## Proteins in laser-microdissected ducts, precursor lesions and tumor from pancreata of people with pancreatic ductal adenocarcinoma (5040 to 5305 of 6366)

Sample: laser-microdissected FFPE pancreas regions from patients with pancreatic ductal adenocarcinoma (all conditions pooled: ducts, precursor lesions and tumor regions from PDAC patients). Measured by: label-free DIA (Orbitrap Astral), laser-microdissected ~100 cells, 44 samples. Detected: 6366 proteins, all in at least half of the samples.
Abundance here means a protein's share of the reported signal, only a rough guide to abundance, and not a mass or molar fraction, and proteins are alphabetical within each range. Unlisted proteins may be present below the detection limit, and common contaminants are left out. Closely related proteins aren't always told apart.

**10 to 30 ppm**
AAMP (Angio-associated migratory cell protein); ABI2 (Abl interactor 2); ABT1 (Activator of basal transcription 1); ACAD10 (Acyl-CoA dehydrogenase family member 10); ACE (Angiotensin-converting enzyme); ACOT11 (Acyl-coenzyme A thioesterase 11); ACOX3 (Peroxisomal acyl-coenzyme A oxidase 3); AFAP1 (Actin filament-associated protein 1); AFTPH (Aftiphilin); AGAP3 (Arf-GAP with GTPase, ANK repeat and PH domain-containing protein 3); ANAPC1 (Anaphase-promoting complex subunit 1); ANK1 (Ankyrin-1); ANKZF1 (tRNA endonuclease ANKZF1); AOX1 (Aldehyde oxidase); APBB2 (Amyloid beta precursor protein binding family B member 2); APOC1 (Apolipoprotein C-I); APOOL (MICOS complex subunit MIC27); ARFGEF3 (Brefeldin A-inhibited guanine nucleotide-exchange protein 3); ARHGAP26 (Rho GTPase-activating protein 26); ARHGEF28 (Rho guanine nucleotide exchange factor 28).
ARL2BP (ADP-ribosylation factor-like protein 2-binding protein); ARMCX1 (Armadillo repeat-containing X-linked protein 1); ARRDC1 (Arrestin domain-containing protein 1); ASF1A (Histone chaperone ASF1A); B4GALT7 (Beta-1,4-galactosyltransferase 7); BCAR3 (Breast cancer anti-estrogen resistance protein 3); BCL9L (B-cell CLL/lymphoma 9-like protein); BICC1 (Protein bicaudal C homolog 1); BIRC2 (Baculoviral IAP repeat-containing protein 2); BLOC1S4 (Biogenesis of lysosome-related organelles complex 1 subunit 4); C2 (Complement C2); CA13 (Carbonic anhydrase 13); CAP2 (Adenylyl cyclase-associated protein 2); CASKIN2 (Caskin-2); CASP10 (Caspase-10); CASP4 (Caspase-4); CBLB (E3 ubiquitin-protein ligase CBL-B); CCDC43 (Coiled-coil domain-containing protein 43); CCDC97 (Coiled-coil domain-containing protein 97); CCZ1B/CCZ1 (Vacuolar fusion protein CCZ1 homolog B).
CDC42BPG (Serine/threonine-protein kinase MRCK gamma); CENPB (Major centromere autoantigen B); CERS6 (Ceramide synthase 6); CHD8 (Chromodomain-helicase-DNA-binding protein 8); CHM (Rab proteins geranylgeranyltransferase component A 1); CLCN2 (Chloride channel protein 2); CLEC3B (Tetranectin); CMSS1 (Protein CMSS1); CNOT7 (CCR4-NOT transcription complex subunit 7); COPZ2 (Coatomer subunit zeta-2); COQ7 (NADPH-dependent 3-demethoxyubiquinone 3-hydroxylase, mitochondrial); CPE (Carboxypeptidase E); CPNE8 (Copine-8); CRBN (Protein cereblon); CRTC3 (CREB-regulated transcription coactivator 3); CRYAB (Alpha-crystallin B chain); CUL7 (Cullin-7); D2HGDH (D-2-hydroxyglutarate dehydrogenase, mitochondrial); DCAF11 (DDB1- and CUL4-associated factor 11); DCTN5 (Dynactin subunit 5).
DDB2 (DNA damage-binding protein 2); DDX28 (Probable ATP-dependent RNA helicase DDX28); DDX51 (ATP-dependent RNA helicase DDX51); DHX33 (ATP-dependent RNA helicase DHX33); DHX40 (Probable ATP-dependent RNA helicase DHX40); DIPK2A (Divergent protein kinase domain 2A); DNAJC21 (DnaJ homolog subfamily C member 21); DYM (Dymeclin); DYNLT1 (Dynein light chain Tctex-type 1); EDEM3 (ER degradation-enhancing alpha-mannosidase-like protein 3); EEPD1 (Endonuclease/exonuclease/phosphatase family domain-containing protein 1); EHD3 (EH domain-containing protein 3); EHMT1 (Histone-lysine N-methyltransferase EHMT1); EIF4E2 (Eukaryotic translation initiation factor 4E type 2); EPB41L5 (Band 4.1-like protein 5); EPC1 (Enhancer of polycomb homolog 1); EPHB3 (Ephrin type-B receptor 3); ESF1 (ESF1 homolog); EXOSC1 (Exosome complex component CSL4); FASTKD5 (FAST kinase domain-containing protein 5, mitochondrial).
FCER1G (High affinity immunoglobulin epsilon receptor subunit gamma); FCGRT (IgG receptor FcRn large subunit p51); FHIP2B (FHF complex subunit HOOK-interacting protein 2B); GALC (Galactocerebrosidase); GAN (Gigaxonin); GBA2 (Non-lysosomal glucosylceramidase); GDAP1 (Ganglioside-induced differentiation-associated protein 1); GFM2 (Ribosome-releasing factor 2, mitochondrial); GMEB2 (Glucocorticoid modulatory element-binding protein 2); GNG10 (Guanine nucleotide-binding protein G(I)/G(S)/G(O) subunit gamma-10); GPATCH1 (G patch domain-containing protein 1); GPR180 (Integral membrane protein GPR180); GRB7 (Growth factor receptor-bound protein 7); GRHL2 (Grainyhead-like protein 2 homolog); GTF2E2 (Transcription initiation factor IIE subunit beta); H1-1 (Histone H1.1); HDAC3 (Histone deacetylase 3); HEATR5B (HEAT repeat-containing protein 5B); HEPH (Hephaestin); HIKESHI (Protein Hikeshi).
HLA-E (HLA class I histocompatibility antigen, alpha chain E); HOOK2 (Protein Hook homolog 2); HYCC2 (Hyccin 2); HYI (Putative hydroxypyruvate isomerase); IFIH1 (Interferon-induced helicase C domain-containing protein 1); IFIT2 (Interferon-induced protein with tetratricopeptide repeats 2); IFT140 (Intraflagellar transport protein 140 homolog); IGFBP6 (Insulin-like growth factor-binding protein 6); IGHV5-51 (Immunoglobulin heavy variable 5-51); IGSF8 (Immunoglobulin superfamily member 8); IMPACT (Protein IMPACT); INAVA (Innate immunity activator protein); IQSEC1 (IQ motif and SEC7 domain-containing protein 1); ISOC2 (Isochorismatase domain-containing protein 2); ITFG1 (T-cell immunomodulatory protein); ITPRIP (Inositol 1,4,5-trisphosphate receptor-interacting protein); KAT7 (Histone acetyltransferase KAT7); KIF3A (Kinesin-like protein KIF3A); KLK10 (Kallikrein-10); KRAS (GTPase KRas).
LARP4 (La-related protein 4); LIMK2 (LIM domain kinase 2); LMOD1 (Leiomodin-1); LRCH1 (Leucine-rich repeat and calponin homology domain-containing protein 1); LRRC41 (Leucine-rich repeat-containing protein 41); LRWD1 (Leucine-rich repeat and WD repeat-containing protein 1); LSM14B (Protein LSM14 homolog B); LY75 (Lymphocyte antigen 75); LYSMD2 (LysM and putative peptidoglycan-binding domain-containing protein 2); MAGED1 (Melanoma-associated antigen D1); MAN2A2 (Alpha-mannosidase 2x); MAP3K2 (Mitogen-activated protein kinase kinase kinase 2); MARK3 (MAP/microtubule affinity-regulating kinase 3); MAU2 (MAU2 chromatid cohesion factor homolog); MCL1 (Induced myeloid leukemia cell differentiation protein Mcl-1); MED14 (Mediator of RNA polymerase II transcription subunit 14); MED15 (Mediator of RNA polymerase II transcription subunit 15); MED17 (Mediator of RNA polymerase II transcription subunit 17); MED24 (Mediator of RNA polymerase II transcription subunit 24); MET (Hepatocyte growth factor receptor).
MGME1 (Mitochondrial genome maintenance exonuclease 1); Mgu (Uroporphyrinogen-III synthase); MMP2 (72 kDa type IV collagenase); MON1B (Vacuolar fusion protein MON1 homolog B); MPP1 (55 kDa erythrocyte membrane protein); MXRA7 (Matrix-remodeling-associated protein 7); MYBPC1 (Myosin-binding protein C, slow-type); MYO1F (Unconventional myosin-If); N4BP1 (NEDD4-binding protein 1); NABP2 (SOSS complex subunit B1); NBEAL1 (Neurobeachin-like protein 1); NF2 (Merlin); NISCH (Nischarin); NKTR (NK-tumor recognition protein); NOL12 (Nucleolar protein 12); NOP53 (Ribosome biogenesis protein NOP53); NR2F6 (Nuclear receptor subfamily 2 group F member 6); NRBP2 (Nuclear receptor-binding protein 2); NSMCE3 (Non-structural maintenance of chromosomes element 3 homolog); NUDT12 (NAD-capped RNA hydrolase NUDT12).
NUDT14 (Uridine diphosphate glucose pyrophosphatase NUDT14); ORC4 (Origin recognition complex subunit 4); OSBPL2 (Oxysterol-binding protein-related protein 2); OTUD6B (Deubiquitinase OTUD6B); PAM (Peptidyl-glycine alpha-amidating monooxygenase); PANK2 (Pantothenate kinase 2, mitochondrial); PARD3 (Partitioning defective 3 homolog); PARG (Poly(ADP-ribose) glycohydrolase); PDCL (Phosducin-like protein); PDE3A (cGMP-inhibited 3',5'-cyclic phosphodiesterase 3A); PDF (Peptide deformylase, mitochondrial); PDK1 ([Pyruvate dehydrogenase (acetyl-transferring)] kinase isozyme 1, mitochondrial); PDPK1 (3-phosphoinositide-dependent protein kinase 1); PEAK1 (Inactive tyrosine-protein kinase PEAK1); PEX14 (Peroxisomal membrane protein PEX14); PGP (Glycerol-3-phosphate phosphatase); PHACTR4 (Phosphatase and actin regulator 4); PIK3R2 (Phosphatidylinositol 3-kinase regulatory subunit beta); PLCD3 (1-phosphatidylinositol 4,5-bisphosphate phosphodiesterase delta-3); PLEKHA2 (Pleckstrin homology domain-containing family A member 2).
PLEKHO2 (Pleckstrin homology domain-containing family O member 2); PLXNB1 (Plexin-B1); PMF1 (Polyamine-modulated factor 1); PNMA2 (Paraneoplastic antigen Ma2); PNPLA8 (Calcium-independent phospholipase A2-gamma); POLR1B (DNA-directed RNA polymerase I subunit RPA2); POLR1G (DNA-directed RNA polymerase I subunit RPA34); POLR3F (DNA-directed RNA polymerase III subunit RPC6); POU2F1 (POU domain, class 2, transcription factor 1); PRMT6 (Protein arginine N-methyltransferase 6); PRNP (Major prion protein); PRORP (Mitochondrial ribonuclease P catalytic subunit); PRTFDC1 (Phosphoribosyltransferase domain-containing protein 1); PTPN2 (Tyrosine-protein phosphatase non-receptor type 2); PUDP (Pseudouridine-5'-phosphatase); RAB31 (Ras-related protein Rab-31); RAB4B (Ras-related protein Rab-4B); RACGAP1 (Rac GTPase-activating protein 1); RANBP10 (Ran-binding protein 10); RBM20 (RNA-binding protein 20).
RHBDD2 (Rhomboid domain-containing protein 2); RIMOC1 (RAB7A-interacting MON1-CCZ1 complex subunit 1); RPUSD3 (Mitochondrial mRNA pseudouridine synthase RPUSD3); SARM1 (NAD(+) hydrolase SARM1); SCYL3 (Protein-associating with the carboxyl-terminal domain of ezrin); SDR9C7 (Short-chain dehydrogenase/reductase family 9C member 7); SELENOT (Thioredoxin reductase-like selenoprotein T); SEMA3B (Semaphorin-3B); SERPINB7 (Serpin B7); SFSWAP (Splicing factor, suppressor of white-apricot homolog); SFXN2 (Sideroflexin-2); SGCD (Delta-sarcoglycan); SIL1 (Nucleotide exchange factor SIL1); SLC16A1 (Monocarboxylate transporter 1); SLC17A5 (Sialin); SMAD4 (Mothers against decapentaplegic homolog 4); SMG8 (Nonsense-mediated mRNA decay factor SMG8); SMPD3 (Sphingomyelin phosphodiesterase 3); SNUPN (Snurportin-1); SPTB (Spectrin beta chain, erythrocytic).
SPTY2D1 (Protein SPT2 homolog); SULT1B1 (Sulfotransferase 1B1); SYT8 (Synaptotagmin-8); TAF2 (Transcription initiation factor TFIID subunit 2); TAOK1 (Serine/threonine-protein kinase TAO1); TBCEL (Tubulin-specific chaperone cofactor E-like protein); TCF20 (Transcription factor 20); TCP11L1 (T-complex protein 11-like protein 1); TENT2 (Poly(A) RNA polymerase GLD2); THNSL1 (Threonine synthase-like 1); TIMM21 (Mitochondrial import inner membrane translocase subunit Tim21); TIMP3 (Metalloproteinase inhibitor 3); TMCO4 (Transmembrane and coiled-coil domain-containing protein 4); TMEM147 (BOS complex subunit TMEM147); TMEM201 (Transmembrane protein 201); TMEM30A (Cell cycle control protein 50A); TNIP1 (TNFAIP3-interacting protein 1); TOP3B (DNA topoisomerase 3-beta-1); TRAPPC10 (Trafficking protein particle complex subunit 10); TRIM38 (E3 ubiquitin-protein ligase TRIM38).
TRIM5 (Tripartite motif-containing protein 5); TSEN34 (tRNA-splicing endonuclease subunit Sen34); TTC7A (Tetratricopeptide repeat protein 7A); TUBGCP6 (Gamma-tubulin complex component 6); TUFT1 (Tuftelin); TXNIP (Thioredoxin-interacting protein); UBAC1 (Ubiquitin-associated domain-containing protein 1); UBAP1 (Ubiquitin-associated protein 1); UBASH3B (Ubiquitin-associated and SH3 domain-containing protein B); UBE2A (Ubiquitin-conjugating enzyme E2 A); UHRF1 (E3 ubiquitin-protein ligase UHRF1); UNC93B1 (Protein unc-93 homolog B1); UTP11 (Probable U3 small nucleolar RNA-associated protein 11); VEZF1 (Vascular endothelial zinc finger 1); VMA22 (Vacuolar ATPase assembly protein VMA22); WAPL (Wings apart-like protein homolog); WARS2 (Tryptophan--tRNA ligase, mitochondrial); WDR41 (WD repeat-containing protein 41); WDR59 (GATOR2 complex protein WDR59); WDR89 (WD repeat-containing protein 89).
YEATS4 (YEATS domain-containing protein 4); ZBTB38 (Zinc finger and BTB domain-containing protein 38); ZC2HC1A (Zinc finger C2HC domain-containing protein 1A); ZC3HAV1L (Zinc finger CCCH-type antiviral protein 1-like); ZGPAT (Zinc finger CCCH-type with G patch domain-containing protein); ZNF830 (Zinc finger protein 830).